Macaca fascicularis PSMC2 – 26S proteasome regulatory subunit 7

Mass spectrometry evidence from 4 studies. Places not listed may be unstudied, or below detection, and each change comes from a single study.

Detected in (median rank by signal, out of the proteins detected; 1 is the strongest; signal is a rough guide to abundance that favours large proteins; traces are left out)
* sperm; #450 of 1500 (1 study)
* spinal cord; #940 of 5200 (1 study)
* cerebral cortex; #980 of 5300 (1 study)
* liver; #920 of 4300 (1 study)

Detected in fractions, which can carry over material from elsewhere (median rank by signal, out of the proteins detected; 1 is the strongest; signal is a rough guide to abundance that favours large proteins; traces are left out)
* cerebral cortex, synaptosomes; #1100 of 7900 (1 study)